**FAR3 – Factor arrest protein 3 in Saccharomyces cerevisiae [P46671]**

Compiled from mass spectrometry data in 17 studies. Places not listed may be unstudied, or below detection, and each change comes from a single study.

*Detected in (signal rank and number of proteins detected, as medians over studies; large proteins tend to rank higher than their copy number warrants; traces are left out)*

- colonies	no. 1500 of 2500 (1 study)
- meiotic cells	no. 1700 of 2600 (1 study)
- cultured cells	no. 2400 of 3800 (12 studies, middle half 2200 to 2600)

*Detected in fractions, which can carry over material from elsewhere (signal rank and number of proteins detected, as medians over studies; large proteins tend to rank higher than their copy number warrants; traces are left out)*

- cultured cells, ER membranes, Rtn1 immunoisolation	no. 420 of 1600 (1 study)

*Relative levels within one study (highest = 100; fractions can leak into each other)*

- fractions of cultured cells: ER membranes, Rtn1 immunoisolation 100, carbonate-washed membranes 23, crude membranes 15, whole 8

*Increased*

- whole-cell homogenate of Saccharomyces cerevisiae (strain SSY122) cells grown in SCD medium; 2 ug/ml tunicamycin (3 h) vs untreated: quantified only in tunicamycin (n=3)

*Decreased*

- Saccharomyces cerevisiae W303-derived yeast cells; atg13 deletion vs wild type, both under nitrogen starvation: 2.1-fold (n=3)
- Saccharomyces cerevisiae W303-derived yeast cells; atg13 pho81 double deletion vs wild type, both under nitrogen starvation: 2.1-fold (n=3)

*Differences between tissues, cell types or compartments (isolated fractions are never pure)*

- Saccharomyces cerevisiae cells expressing Elo3 bait grown in SCD complete medium; Elo3-isolated ER membranes vs whole cell lysate: 9.3-fold higher (n=3)
- Saccharomyces cerevisiae cells expressing Rtn1 bait grown in SCD complete medium; Rtn1-isolated ER membranes vs whole cell lysate: 13-fold higher (n=3)

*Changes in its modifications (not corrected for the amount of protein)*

- S69 phosphorylation (P46671): Saccharomyces cerevisiae cells grown in synthetic dextrose complete medium; rapamycin for 1 h vs untreated, in npr1 deletion cells: 2.4-fold higher (n=3)